Title: Proteins in overloaded plantaris tendon of wild-type mice after 7 days

Plantaris tendons were taken from adult wild-type mice after 7 days of mechanical overload, a model in which the tendon adapts and grows in response to increased load. Proteins were extracted with guanidine hydrochloride, and the soluble fraction was digested and analysed by LC-MS/MS. The wild-type animals serve as the reference for mice mutant in scleraxis, a transcription factor that marks and specifies the tendon cell lineage.

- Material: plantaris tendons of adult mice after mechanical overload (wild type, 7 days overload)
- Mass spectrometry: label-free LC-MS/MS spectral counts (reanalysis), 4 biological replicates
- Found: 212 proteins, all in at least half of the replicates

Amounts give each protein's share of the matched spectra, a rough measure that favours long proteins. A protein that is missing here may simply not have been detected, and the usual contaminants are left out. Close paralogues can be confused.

Col6a3: 5.3%; Col12a1: 5.2%; Fn1: 4.1%; Vim: 3.9%; Lmna: 2.7%; Tnc: 2.6%; Actb: 2.2%; Alb: 2.1%; Col6a2: 2%; Tnxb: 1.9%; Fgb: 1.8%; Col1a1: 1.7%; Pkm: 1.6%; Col6a1: 1.6%; Bgn: 1.6%; Thbs4: 1.5%; Myh9: 1.4%; Fmod: 1.4%; Col1a2: 1.4%; Fbn1: 1.4%; Dcn: 1.2%; Fga: 1.1%; Aspn: 1.1%.
Prelp: 1.1%; Postn: 1%; H4c1: 1%; Hspa5: 0.95%; Hbbt1: 0.93%; Flna: 0.91%, seen in 3 of 4; Anxa2: 0.91%; Serpinf1: 0.89%; H2bc4: 0.88%; Eno1: 0.79%; Atp5f1a: 0.78%; Fgg: 0.77%; Ogn: 0.75%; Plec: 0.75%; Eef1a1: 0.71%; Hba-a1: 0.66%; Kera: 0.65%; Gapdh: 0.64%; Glud1: 0.63%; Lum: 0.62%; Comp: 0.6%, seen in 3 of 4; Atp5f1b: 0.6%; Pcolce: 0.58%.
Cilp2: 0.58%; Rps3: 0.5%; Rps8: 0.47%, seen in 3 of 4; Rack1: 0.47%; Serpinh1: 0.47%; Hspa8: 0.46%; Tgfbi: 0.44%; Tuba1b: 0.44%; Mfge8: 0.43%; Tubb4b: 0.43%, seen in 3 of 4; Pdia3: 0.43%; Rps6: 0.43%; H1-2: 0.42%; Ahnak: 0.41%; Gsn: 0.41%, seen in 3 of 4; Msn: 0.41%; Itih1: 0.4%; Rpl12: 0.37%, seen in 3 of 4; H3c2: 0.37%; Rps11: 0.37%, seen in 3 of 4; Rps2: 0.37%; Gnb1: 0.37%; Angptl7: 0.36%.
Thbs1: 0.36%; Tf: 0.35%; Rpl6: 0.35%; Rps9: 0.34%; H2ac4: 0.33%; Myoc: 0.32%, seen in 3 of 4; Hpx: 0.31%; Rpl13: 0.31%, seen in 3 of 4; Rps3a: 0.3%; Acta1: 0.3%; Hsp90b1: 0.29%; Ngp: 0.29%, seen in 3 of 4; Serpina3n: 0.29%; Col3a1: 0.29%; Rrbp1: 0.28%, seen in 3 of 4; Rpl35a: 0.28%; Rpl18a: 0.28%; Myh4: 0.27%, seen in 3 of 4; Rpl24: 0.27%, seen in 3 of 4; Hsp90ab1: 0.25%, seen in 3 of 4; Rpl26: 0.25%; Rps4x: 0.25%, seen in 3 of 4; Rpl13a: 0.25%.
Rpl28: 0.25%, seen in 3 of 4; Prg4: 0.25%; Rpl7a: 0.25%; Tubb5: 0.24%, seen in 3 of 4; Rpl14: 0.24%, seen in 3 of 4; H1-5: 0.24%, seen in 3 of 4; Eef2: 0.24%; Rpsa: 0.24%; P4hb: 0.24%, seen in 3 of 4; Ppib: 0.24%, seen in 3 of 4; Rpl23: 0.23%, seen in 3 of 4; Rpl18: 0.21%; Phb1: 0.21%; Rpl3: 0.21%, seen in 3 of 4; Rps15a: 0.2%; Apoh: 0.2%; Rpl15: 0.19%, seen in 3 of 4; Vdac1: 0.18%; Calr: 0.18%; Vcp: 0.17%; Cavin1: 0.17%, seen in 3 of 4; Rpl27a: 0.17%; P4ha1: 0.17%.
Rab1a: 0.17%; Rpl8: 0.17%, seen in 3 of 4; Rhoa: 0.17%; Rpl31: 0.17%, seen in 3 of 4; Rpl27: 0.17%; Rplp0: 0.17%; Lox: 0.17%; Rps27: 0.16%, seen in 3 of 4; Aldoa: 0.15%; Ran: 0.15%; Rps26: 0.15%, seen in 3 of 4; Dpt: 0.15%, seen in 3 of 4; Cilp: 0.14%; H1-0: 0.14%, seen in 3 of 4; Rpl30: 0.14%; Cfl1: 0.14%; H1-4: 0.14%, seen in 3 of 4; Anxa6: 0.14%; Myl12a: 0.13%, seen in 3 of 4; Rps18: 0.13%, seen in 3 of 4; Rpl9: 0.12%, seen in 3 of 4; Anxa1: 0.12%; Rpl19: 0.12%, seen in 3 of 4.
Thbs2: 0.12%, seen in 3 of 4; Gnb2: 0.12%, seen in 3 of 4; Ckm: 0.12%, seen in 2 of 4; Hdlbp: 0.12%, seen in 2 of 4; Col14a1: 0.12%; Ighm: 0.12%, seen in 3 of 4; Anxa5: 0.11%, seen in 3 of 4; Lgals1: 0.1%; Rps24: 0.1%, seen in 3 of 4; Mdh2: 0.1%, seen in 3 of 4; Rpl22: 0.1%; Rpl36a: 0.099%, seen in 3 of 4; Rps27a: 0.099%; Aldh2: 0.099%, seen in 3 of 4; Rps5: 0.099%, seen in 3 of 4; Rpl17: 0.099%, seen in 3 of 4; Rps16: 0.099%, seen in 3 of 4; Rps7: 0.099%, seen in 3 of 4; Rps13: 0.089%, seen in 3 of 4; Rps14: 0.083%, seen in 3 of 4; Rps10: 0.083%, seen in 3 of 4; Ssr1: 0.083%, seen in 3 of 4; Cox6c: 0.083%.
Myl6: 0.083%, seen in 3 of 4; Ywhag: 0.083%; Rpl36: 0.083%, seen in 3 of 4; Hadhb: 0.083%, seen in 3 of 4; Eef1g: 0.083%; Prdx1: 0.083%; Npm1: 0.083%, seen in 3 of 4; Hnrnpu: 0.083%, seen in 3 of 4; Rpl34: 0.083%, seen in 3 of 4; Rpl4: 0.083%, seen in 3 of 4; Rps20: 0.079%, seen in 2 of 4; Ddx5: 0.079%, seen in 2 of 4; Hspd1: 0.079%, seen in 2 of 4; Hspg2: 0.079%, seen in 2 of 4; Chad: 0.069%, seen in 3 of 4; Nucb2: 0.069%, seen in 3 of 4; Pdhb: 0.069%, seen in 3 of 4; Rps12: 0.069%, seen in 3 of 4; Cct3: 0.069%, seen in 3 of 4; Dpysl3: 0.069%, seen in 3 of 4; Uqcrc1: 0.069%, seen in 3 of 4; Eif4a1: 0.069%, seen in 3 of 4; Ckap4: 0.069%, seen in 3 of 4.
Pfn1: 0.069%, seen in 3 of 4; Rpl23a: 0.069%, seen in 3 of 4; Cap1: 0.069%, seen in 3 of 4; Tpm3-rs7: 0.059%, seen in 2 of 4; Acat1: 0.059%, seen in 2 of 4; Col5a2: 0.059%, seen in 2 of 4; Pdia6: 0.059%, seen in 2 of 4; Rpl32: 0.059%, seen in 2 of 4; Eef1d: 0.059%, seen in 2 of 4; Phb2: 0.059%, seen in 2 of 4; Ncl: 0.044%, seen in 2 of 4; Igkc: 0.044%, seen in 2 of 4; Rpl7: 0.044%, seen in 2 of 4; Capzb: 0.044%, seen in 2 of 4; Rpl35: 0.044%, seen in 2 of 4; Snd1: 0.044%, seen in 2 of 4; Rps19: 0.044%, seen in 2 of 4; Hspa9: 0.044%, seen in 2 of 4; Rps25: 0.044%, seen in 2 of 4; Rpl38: 0.044%, seen in 2 of 4; Clu: 0.04%, seen in 2 of 4; Lmnb1: 0.04%, seen in 2 of 4; Gm6793: 0.04%, seen in 2 of 4.
Tgm2: 0.04%, seen in 2 of 4; Rpl37a: 0.04%, seen in 2 of 4; Hnrnpm: 0.04%, seen in 2 of 4; Tpm1: 0.03%, seen in 2 of 4; Uqcrc2: 0.03%, seen in 2 of 4.

Extracellular matrix proteins lead the list, including collagens VI and XII, fibronectin, tenascin-C, tenascin-X, thrombospondin-4, small leucine-rich proteoglycans such as fibromodulin, biglycan and decorin, and periostin, which is typical of tendon that is remodelling under load. Fibrinogen chains, albumin and globins point to blood and plasma in the tissue. Collagen I ranks lower than its abundance in tendon would suggest, probably because heavily cross-linked fibrillar collagen dissolves poorly in guanidine.